== Proteome of planktonic 'Candidatus Kuenenia stuttgartiensis' strain CSTR1 cells from an anammox reactor (1 to 267 of 801) ==

'Candidatus Kuenenia stuttgartiensis' is an anaerobic ammonium-oxidizing (anammox) bacterium that converts ammonium and nitrite to dinitrogen gas via nitric oxide and hydrazine intermediates, a process used in wastewater treatment. Cells of strain CSTR1 were grown planktonically in a semi-continuous stirred-tank reactor at a 3-day hydraulic retention time, close to the fastest growth known for anammox bacteria. Whole pelleted cells were digested and analysed by label-free shotgun proteomics against the strain's own genome.

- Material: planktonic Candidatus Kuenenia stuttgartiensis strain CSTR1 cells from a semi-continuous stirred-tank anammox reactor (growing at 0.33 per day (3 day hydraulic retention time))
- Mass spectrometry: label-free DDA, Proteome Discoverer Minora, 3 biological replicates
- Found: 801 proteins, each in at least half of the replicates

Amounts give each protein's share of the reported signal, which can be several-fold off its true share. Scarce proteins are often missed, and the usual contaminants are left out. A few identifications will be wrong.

hzsA (hydrazine synthase subunit alpha,) [KsCSTR_28210]: 10%; HDH (hydrazine dehydrogenase,) [KsCSTR_46980]: 7.7%; hzsB (hydrazine synthase subunit beta,) [KsCSTR_28190]: 7.3%; hzsC (hydrazine synthase subunit gamma,) [KsCSTR_12680]: 7.3%; narG (nitrite:nitrate oxidoreductase subunit alpha,) [KsCSTR_08000]: 3.7%; hao (Hydroxylamine oxidoreductase) [Q1PX48]: 3.5%; naxL (class IIb small soluble cyt c,) [KsCSTR_40390]: 2.8%; KsCSTR_09970 (S-layer protein): 2.1%; narH (nitrite:nitrate oxidoreductase subunit beta,) [KsCSTR_07970]: 1.5%; KsCSTR_08010 (blue copper protein): 1.5%; KsCSTR_07870 (blue copper protein): 1.4%; tufB/kirT/pulT (protein chain elongation factor EF-Tu (duplicate of tufA),) [KsCSTR_13700]: 1.3%.
hao (putative hydroxylamine oxidoreductase hao,) [KsCSTR_49490]: 1.3%; fhs (formate-tetrahydrofolate ligase,) [KsCSTR_39350]: 1.1%; groL/groEL/mopB/groE/hdh/mopA (Cpn60 chaperonin GroEL, large subunit of GroESL,) [KsCSTR_03600]: 1%; narI (nitrite:nitrate oxidoreductase subunit gamma,) [KsCSTR_07960]: 0.93%; dnaK/grpF/seg/lop/groPAB/groPC/groPF/grpC (chaperone Hsp70, co-chaperone with DnaJ,) [KsCSTR_35700]: 0.93%; KsCSTR_49500 (c-type diheme-containing protein): 0.84%; groS/groES/mopA/groE/hdh/mopB/TabB (Cpn10 chaperonin GroES, small subunit of GroESL,) [KsCSTR_02710]: 0.78%; KsCSTR_40350 (4Fe-4S ferredoxin): 0.69%; surA (peptidylprolyl isomerase,) [KsCSTR_46550]: 0.63%; hupA (DNA-binding protein HU-alpha,) [KsCSTR_32340]: 0.59%; KsCSTR_31460 (Cytochrome c): 0.59%; KsCSTR_28510 (exported protein): 0.57%.
fdhA (NAD-dependent formate dehydrogenase alpha subunit / selenocysteine-containing,) [KsCSTR_09620]: 0.54%; metK/metX (methionine adenosyltransferase 1,) [KsCSTR_39310]: 0.51%; KsCSTR_28140 (Hypothetical (Triheme) protein): 0.48%; pqqC (putative PQQ biosynthesis protein C,) [KsCSTR_11180]: 0.44%; atpD/papD/uncD/papB/unc (F1 sector of membrane-bound ATP synthase, beta subunit,) [KsCSTR_22880]: 0.43%; KsCSTR_20450 (DUF4340 domain-containing protein): 0.43%; fba (putative fructose-biphosphate aldolase,) [KsCSTR_10340]: 0.43%; ydbK/nifJ (pyruvate:ferredoxin (flavodoxin) oxidoreductase,) [KsCSTR_30870]: 0.42%; KsCSTR_07100 (exonuclease SbcC): 0.42%; KsCSTR_15030 (peptidylprolyl isomerase): 0.41%; rplL (50S ribosomal subunit protein L7/L12,) [KsCSTR_13640]: 0.41%; KsCSTR_21230 (exported protein): 0.41%.
KsCSTR_07920 (putative (tetraheme) protein): 0.4%; KsCSTR_48660 (putative peroxiredoxin in rubredoxin operon): 0.39%; nuoF (strongly similar to proton-translocating NADH dehydrogenase I, 51 kDa subunit (NuoF),) [KsCSTR_09610]: 0.39%; fusA/far/fus (protein chain elongation factor EF-G, GTP-binding,) [KsCSTR_13690]: 0.38%; KsCSTR_07930 (Putative (Monoheme) protein): 0.38%; htrA (putative periplasmic serine endoprotease DegP-like,) [KsCSTR_18830]: 0.37%; ahcY (adenosylhomocysteinase,) [KsCSTR_38970]: 0.37%; rdb (RNA binding protein,) [KsCSTR_10590]: 0.36%; KsCSTR_37890 (exported protein): 0.36%; frd (strongly similar to [4Fe-4S]ferredoxin,) [KsCSTR_17020]: 0.34%; acsE (5-methyltetrahydrofolate:corrinoid/iron-sulfur protein co-methyltransferase,) [KsCSTR_09740]: 0.33%; acsA/cooS (carbon monoxide dehydrogenase 1,) [KsCSTR_09650]: 0.33%.
rpoC/tabD/tabB (RNA polymerase, beta prime subunit,) [KsCSTR_13660]: 0.32%; htpG (chaperone protein HtpG,) [KsCSTR_07030]: 0.31%; rpoB/ftsR/groN/nitB/rif/ron/sdgB/stl/stv/tabD (RNA polymerase, beta subunit,) [KsCSTR_13650]: 0.3%; atpA/papA/uncA/unc (F1 sector of membrane-bound ATP synthase, alpha subunit,) [KsCSTR_22860]: 0.3%; KsCSTR_07910 (putative (diheme) protein): 0.3%; secF, (protein-export membrane protein SecF,Protein translocase subunit SecD,) [KsCSTR_05350]: 0.29%; rpsA/ssyF/rps (30S ribosomal subunit protein S1,) [KsCSTR_06280]: 0.28%; acsB (carbon monoxide dehydrogenase/acetyl-CoA synthase subunit alpha,) [KsCSTR_09660]: 0.28%; gapA/gad (glyceraldehyde-3-phosphate dehydrogenase A,) [KsCSTR_08650]: 0.26%; KsCSTR_24380 (glutamate synthase (NADPH) large chain): 0.26%; KsCSTR_20780 (exported protein): 0.26%; acsC (corrinoid/iron-sulfur protein large subunit,) [KsCSTR_09700]: 0.25%.
dapE (putative succinyl-diaminopimelate desuccinylase,) [KsCSTR_15640]: 0.23%; dapL (LL-diaminopimelate aminotransferase,) [KsCSTR_24160]: 0.22%; rplY/ctc (50S ribosomal subunit protein L25,) [KsCSTR_41000]: 0.21%; tsf (elongation factor Ts,) [KsCSTR_19480]: 0.2%; hppA (putative K(+)-stimulated pyrophosphate-energized sodium pump,) [KsCSTR_06600]: 0.2%; sat (sulfate adenylyltransferase,) [KsCSTR_21640]: 0.2%; tig (trigger factor,) [KsCSTR_47150]: 0.2%; KsCSTR_40340 (hemerythrin HHE cation binding domain protein): 0.19%; KsCSTR_28180 (Uncharacterized protein): 0.19%; ilvC (ketol-acid reductoisomerase (NADP(+)),) [KsCSTR_46560]: 0.19%; glyA (serine hydroxymethyltransferase,) [KsCSTR_08030]: 0.18%; KsCSTR_14570 (Cache domain-containing protein): 0.18%.
KsCSTR_48370 (cytochrome c6): 0.18%; rpsC (30S ribosomal subunit protein S3,) [KsCSTR_13780]: 0.18%; KsCSTR_27240 (NIF system FeS cluster assembly NifU C-terminal domain-containing protein): 0.17%; clpB (chaperone protein ClpB,) [KsCSTR_14790]: 0.17%; KsCSTR_01790: 0.17%; hndC (NADP-reducing hydrogenase subunit HndC,) [KsCSTR_46780]: 0.17%; serA (D-3-phosphoglycerate dehydrogenase,) [KsCSTR_06100]: 0.16%; KsCSTR_05100 (DUF11 domain-containing protein): 0.16%; torC (putative undeca heme containing cytochrome c protein,) [KsCSTR_12840]: 0.16%; KsCSTR_49190 (Lipoyl-binding domain-containing protein): 0.16%; cspE/gicA/msmC (DNA-binding transcriptional repressor,) [KsCSTR_37110]: 0.16%; fabG (3-oxoacyl-[acyl-carrier-protein] reductase FabG,) [KsCSTR_21400]: 0.16%.
aroF (phospho-2-dehydro-3-deoxyheptonate aldolase,) [KsCSTR_24130]: 0.16%; KsCSTR_20440 (ABC-type uncharacterized transport system): 0.16%; KsCSTR_16940 (peptidyl-prolyl cis-trans isomerase ppiD): 0.15%; hemL/gsa/popC (glutamate-1-semialdehyde aminotransferase (aminomutase),) [KsCSTR_22770]: 0.15%; KsCSTR_46970 (exported protein): 0.15%; acsD (corrinoid/iron-sulfur protein small subunit,) [KsCSTR_09730]: 0.15%; KsCSTR_11150 (RidA family protein): 0.15%; KsCSTR_46790 (putative NAD(P) oxidoreductase, FAD-containing subunit): 0.14%; lsrF (3-hydroxy-5-phosphonooxypentane-2,4-dione thiolase,) [KsCSTR_20350]: 0.14%; ppdK (pyruvate, phosphate dikinase,) [KsCSTR_14060]: 0.14%; purH (fused IMP cyclohydrolase) [KsCSTR_17850]: 0.14%; adh (NADP-dependent isopropanol dehydrogenase,) [KsCSTR_21150]: 0.14%.
KsCSTR_29640 (cytochrome c family protein): 0.14%; KsCSTR_05110 (putative alanine transaminase): 0.14%; rpsB (30S ribosomal subunit protein S2,) [KsCSTR_19470]: 0.14%; acpP (putative acyl carrier protein,) [KsCSTR_20930]: 0.14%; KsCSTR_06880 (Uncharacterized protein): 0.13%; resB (putative ResB-like c-type cytochrome synthesis protein,) [KsCSTR_07370]: 0.13%; rplA/rpy (50S ribosomal subunit protein L1,) [KsCSTR_13620]: 0.13%; KsCSTR_06140 (SPFH domain / Band 7 family protein): 0.13%; KsCSTR_20420 (putative ABC-type transport system (ATPase component)): 0.13%; KsCSTR_01660 (exported protein): 0.13%; KsCSTR_40980 (SSU ribosomal protein S6p): 0.13%; rpsM (30S ribosomal subunit protein S13,) [KsCSTR_13950]: 0.13%.
KsCSTR_03830 (Conserved hypothetical thioredoxin protein): 0.12%; atpF (ATP synthase subunit b,) [KsCSTR_22840]: 0.12%; KsCSTR_22250 (exported protein): 0.12%; KsCSTR_14300 (Uncharacterized protein): 0.12%; KsCSTR_03800 (putative mitochondrial processing peptidase): 0.12%; KsCSTR_05090 (DUF11 domain-containing protein): 0.12%; pnp/bfl (polynucleotide phosphorylase/polyadenylase,) [KsCSTR_48710]: 0.12%; yfeU (putative PTS component) [KsCSTR_38150]: 0.12%; eno (enolase,) [KsCSTR_10230]: 0.11%; hisF (imidazole glycerol phosphate synthase subunit HisF,) [KsCSTR_46700]: 0.11%; KsCSTR_42340 (BREX system P-loop protein BrxC): 0.11%; thrC (threonine synthase,) [KsCSTR_39230]: 0.11%.
KsCSTR_42190 (Uncharacterized protein): 0.11%; rplC (50S ribosomal subunit protein L3,) [KsCSTR_13720]: 0.11%; nusA (transcription termination/antitermination protein NusA,) [KsCSTR_14930]: 0.11%; KsCSTR_19160 (MoxR-like ATPase in aerotolerance operon): 0.11%; KsCSTR_13270 (CRISPR-associated protein Csh2): 0.11%; KsCSTR_19290 (uroporphyrinogen-III methyltransferase): 0.11%; rpoA (DNA-directed RNA polymerase subunit alpha,) [KsCSTR_13990]: 0.1%; KsCSTR_05890 (putative NADH oxidase): 0.1%; KsCSTR_05410 (Cytochrome c): 0.1%; pgk (phosphoglycerate kinase,) [KsCSTR_08630]: 0.1%; KsCSTR_48350 (putative superoxide reductase): 0.099%; cspE/gicA/msmC (DNA-binding transcriptional repressor,) [KsCSTR_48700]: 0.099%.
KsCSTR_43540 (DJ-1/PfpI domain-containing protein): 0.098%; iscS/csdB/yfhO/nifS/yzzO (cysteine desulfurase (tRNA sulfurtransferase), PLP-dependent,) [KsCSTR_02620]: 0.098%; KsCSTR_11710 (tetratricopeptide repeat protein): 0.098%; pgm (putative phosphoglucomutase,) [KsCSTR_48960]: 0.097%; tuaD (UDP-glucose 6-dehydrogenase TuaD,) [KsCSTR_21240]: 0.094%; KsCSTR_17870 (exported protein): 0.094%; hisG (ATP phosphoribosyltransferase,) [KsCSTR_14890]: 0.094%; mcp (strongly similar to methyl-accepting chemotaxis protein,) [KsCSTR_41470]: 0.093%; KsCSTR_03810 (putative mitochondrial processing peptidase): 0.092%; rplR (50S ribosomal subunit protein L18,) [KsCSTR_13880]: 0.092%; KsCSTR_04110 (serine-pyruvate aminotransferase): 0.092%; mtnA (methylthioribose-1-phosphate isomerase,) [KsCSTR_15370]: 0.091%.
KsCSTR_40840 (DUF2249 domain-containing protein): 0.091%; PAB (putative inosine-5'-monophosphate dehydrogenase related protein II,) [KsCSTR_15660]: 0.09%; KsCSTR_29670 (putative NAD(P) oxidoreductase, FAD-containing subunit): 0.09%; KsCSTR_28160 (similar to formate dehydrogenase, cytochrome b556 (FDO) subunit): 0.089%; tkt (transketolase,) [KsCSTR_04900]: 0.089%; KsCSTR_37710 (Putative membrane protein): 0.089%; KsCSTR_38890 (Asl1-like glycosyl hydrolase catalytic domain-containing protein): 0.087%; KsCSTR_06150 (SPFH domain / Band 7 family protein): 0.087%; rpsJ/nusE (30S ribosomal subunit protein S10,) [KsCSTR_13710]: 0.086%; KsCSTR_16960 (putative C-terminal processing peptidase): 0.086%; KsCSTR_03340 (Globin-sensor domain-containing protein): 0.086%; KsCSTR_19410 (CBS domain-containing protein): 0.085%.
KsCSTR_11170 (glutamate synthase (NADPH) large chain): 0.083%; KsCSTR_20960 (3-oxoacyl-(acyl-carrier-protein) synthase, KASII): 0.082%; KsCSTR_04920 (exported protein): 0.082%; KsCSTR_42660 (Formylmethanofuran dehydrogenase subunit E domain-containing protein): 0.082%; KsCSTR_29730 (dissimilatory sulfite reductase (desulfoviridin), alpha and beta subunits): 0.081%; KsCSTR_05380 (radical SAM domain heme biosynthesis protein): 0.081%; ndk (nucleoside diphosphate kinase,) [KsCSTR_07490]: 0.081%; prsA/dnaR/prs (phosphoribosylpyrophosphate synthase,) [KsCSTR_41010]: 0.081%; KsCSTR_24250 (inosine 5-monophosphate dehydrogenase): 0.081%; trxA (thioredoxin,) [KsCSTR_02890]: 0.079%; tatA (Sec-independent protein translocase protein TatA,) [KsCSTR_37270]: 0.078%; KsCSTR_28800 (peptidyl-prolyl cis-trans isomerase ppiD): 0.077%.
rpsG/K (30S ribosomal subunit protein S7,) [KsCSTR_13680]: 0.077%; vacJ (putative VacJ lipoprotein,) [KsCSTR_17860]: 0.076%; rpsE/eps/spc/spcA (30S ribosomal subunit protein S5,) [KsCSTR_13890]: 0.076%; rpsI (30S ribosomal subunit protein S9,) [KsCSTR_40500]: 0.076%; KsCSTR_47000 (Uncharacterized protein): 0.076%; infB (translation initiation factor IF-2,) [KsCSTR_14920]: 0.076%; clpP (ATP-dependent Clp protease proteolytic subunit 3,) [KsCSTR_09680]: 0.076%; KsCSTR_07840 (exported protein): 0.075%; frr (ribosome-recycling factor,) [KsCSTR_19500]: 0.075%; KsCSTR_49580 (citrate (Re)-synthase): 0.075%; KsCSTR_42810 (dITP/XTP pyrophosphatase): 0.073%; atpG (ATP synthase gamma chain,) [KsCSTR_22870]: 0.072%.
KsCSTR_27250 (DUF1858 domain-containing protein): 0.071%; KsCSTR_12210 (PepSY domain-containing protein): 0.07%; KsCSTR_05280 (RNA polymerase alpha subunit C-terminal domain-containing protein): 0.07%; recA/lexB/srf/umuB/zab/recH/rnmB/tif/umuR (DNA strand exchange and recombination protein with protease and nuclease activity,) [KsCSTR_11240]: 0.07%; KsCSTR_07890 (putative (diheme) protein): 0.069%; KsCSTR_31420 (exported protein): 0.069%; KsCSTR_40920 (outer membrane protein H precursor): 0.068%; rplB (50S ribosomal subunit protein L2,) [KsCSTR_13750]: 0.068%; hisC (histidinol-phosphate aminotransferase 1,) [KsCSTR_18140]: 0.067%; KsCSTR_01040 (putative NAD(P) oxidoreductase, FAD-containing subunit): 0.067%; lon (lon protease,) [KsCSTR_03630]: 0.066%; KsCSTR_05340 (preprotein translocase subunit YajC (TC 3.A.5.1.1)): 0.066%.
rpsD/ramA/sud()/sud (30S ribosomal subunit protein S4,) [KsCSTR_13980]: 0.065%; nifU (nitrogen fixation protein NifU,) [KsCSTR_18850]: 0.065%; rpsH (30S ribosomal subunit protein S8,) [KsCSTR_13860]: 0.065%; nuoE (strongly similar to to proton-translocating NADH dehydrogenase I, 24 kDa subunit (NuoE),) [KsCSTR_35570]: 0.064%; KsCSTR_03270 (hypothetical protein): 0.064%; cysC (adenylyl-sulfate kinase,) [KsCSTR_11380]: 0.064%; KsCSTR_17100 (Uncharacterized protein): 0.063%; secA (protein translocase subunit SecA,) [KsCSTR_39330]: 0.063%; KsCSTR_21310 (bacterioferritin): 0.063%; dapA (4-hydroxy-tetrahydrodipicolinate synthase,) [KsCSTR_11490]: 0.063%; flr (flavoredoxin,) [KsCSTR_28540]: 0.062%; KsCSTR_15790 (Conserved hypopethical protein): 0.061%.
tal (putative transaldolase,) [KsCSTR_26470]: 0.061%; rplN (50S ribosomal subunit protein L14,) [KsCSTR_13820]: 0.06%; KsCSTR_47130 (Uncharacterized protein): 0.06%; KsCSTR_34230 (putative UDP-glucose 4-epimerase): 0.059%; KsCSTR_07950 (Putative (Monoheme) protein): 0.059%; KsCSTR_01370 (Hemerythrin-like domain-containing protein): 0.059%; KsCSTR_17090 (Sulfatase-modifying factor enzyme-like domain-containing protein): 0.059%; bfr (bacterioferritin,) [KsCSTR_30630]: 0.058%; rplI (50S ribosomal subunit protein L9,) [KsCSTR_40950]: 0.058%; KsCSTR_37340 (AsmA domain-containing protein): 0.057%; secY/prlA (preprotein translocase membrane subunit,) [KsCSTR_13910]: 0.056%; rplO (50S ribosomal subunit protein L15,) [KsCSTR_13900]: 0.056%.
KsCSTR_15000 (hypothetical cytochrome bc (fusion) protein): 0.056%; rplJ (50S ribosomal subunit protein L10,) [KsCSTR_13630]: 0.056%; KsCSTR_05260 (Putative membrane protein): 0.055%; hflK (FtsH protease activity modulator HflK,) [KsCSTR_46450]: 0.055%; gyrA (DNA gyrase subunit A,) [KsCSTR_07510]: 0.055%; KsCSTR_37300 (Uncharacterized protein): 0.055%; KsCSTR_42750 (rubrerythrin): 0.054%; KsCSTR_03400 (VWFA domain-containing protein): 0.054%; nqrF (Na(+)-translocating NADH-quinone reductase subunit F,) [KsCSTR_17410]: 0.053%; KsCSTR_40410 (Uncharacterized protein): 0.052%; hflC (protease modulator HflC,) [KsCSTR_46440]: 0.052%; adk (adenylate kinase,) [KsCSTR_13920]: 0.052%.
rplD (50S ribosomal subunit protein L4,) [KsCSTR_13730]: 0.052%; rplE (50S ribosomal subunit protein L5,) [KsCSTR_13840]: 0.052%; KsCSTR_47700 (UDP-glucose 4-epimerase): 0.051%; KsCSTR_19790 (Uncharacterized protein): 0.051%; rplP (50S ribosomal subunit protein L16,) [KsCSTR_13790]: 0.051%; crp (putative catabolite gene activator (CAMP receptor protein, cAMP-regulatory protein),) [KsCSTR_49330]: 0.051%; KsCSTR_27230 (L-2-amino-thiazoline-4-carboxylic acid hydrolase): 0.051%; KsCSTR_13410 (CoA activase): 0.05%; KsCSTR_36010 (exported protein): 0.049%; KsCSTR_40970 (single-stranded DNA-binding protein): 0.049%; rho/nitA/nusD/psuA/rnsC/sun/tsu/psu/sbaA (transcription termination factor,) [KsCSTR_01950]: 0.049%; KsCSTR_43730 (putative methyl-accepting chemotaxis protein): 0.048%.
KsCSTR_12850 (aconitate hydratase): 0.048%; bipA/typA/yihK (GTP-binding protein,) [KsCSTR_32350]: 0.048%; hspC (small heat shock protein C2,) [KsCSTR_12900]: 0.048%; KsCSTR_48310 (similar to small heat shock protein): 0.048%; dnaN (DNA polymerase III subunit beta,) [KsCSTR_00020]: 0.047%; rpmF (50S ribosomal subunit protein L32,) [KsCSTR_11270]: 0.047%; KsCSTR_14000 (LSU ribosomal protein L17p): 0.047%; petA (ubiquinol-cytochrome C reductase iron-sulfur subunit,) [KsCSTR_29680]: 0.046%; hemC (porphobilinogen deaminase,) [KsCSTR_26860]: 0.046%; KsCSTR_32730 (Uncharacterized protein): 0.046%; KsCSTR_32070 (putative 4-phosphopantotheoylcysteine decarboxylase): 0.046%; ileS (isoleucine-tRNA ligase,) [KsCSTR_07410]: 0.045%.
czcB (cobalt/zinc/cadmium efflux RND transporter, membrane fusion protein, CzcB family,) [KsCSTR_29010]: 0.045%; yidC (membrane protein insertase YidC,) [KsCSTR_07640]: 0.045%; rplK/relC (50S ribosomal subunit protein L11,) [KsCSTR_13610]: 0.045%; nqrA (Na(+)-translocating NADH-quinone reductase subunit A,) [KsCSTR_17370]: 0.044%; moaD (putative molybdopterin synthase subunit 1,) [KsCSTR_38960]: 0.043%; apgM (2,3-bisphosphoglycerate-independent phosphoglycerate mutase 1,) [KsCSTR_15170]: 0.043%; KsCSTR_46210 (putative nitrite reductase electron transfer 4Fe-S subunit): 0.043%; KsCSTR_41540 (Putative membrane protein): 0.043%; rplW (50S ribosomal subunit protein L23,) [KsCSTR_13740]: 0.042%; KsCSTR_14590 (Uncharacterized protein): 0.042%; hslU/clpY/htpI (molecular chaperone and ATPase component of HslUV protease,) [KsCSTR_43630]: 0.042%; spcE (putative dTDP-glucose 4,6-dehydratase,) [KsCSTR_37660]: 0.042%.
ilvB (acetolactate synthase large subunit,) [KsCSTR_08090]: 0.042%; lysS (Lysine-tRNA ligase,) [KsCSTR_22240]: 0.041%; argG (argininosuccinate synthase,) [KsCSTR_14450]: 0.041%.

The three hydrazine synthase subunits and hydrazine dehydrogenase lead the list, with the nitrite:nitrate oxidoreductase subunits and two hydroxylamine oxidoreductase-like proteins also near the top; these are the core catalysts of anammox energy metabolism. The abundant S-layer protein, several multiheme cytochromes and blue copper proteins, and enzymes of the Wood–Ljungdahl carbon fixation pathway (formate-tetrahydrofolate ligase, carbon monoxide dehydrogenase, methyltransferase AcsE) also rank highly. Many gene names and synonyms were transferred automatically from Escherichia coli annotations and do not imply identical function in this organism. The three replicates were all sampled from a single reactor culture.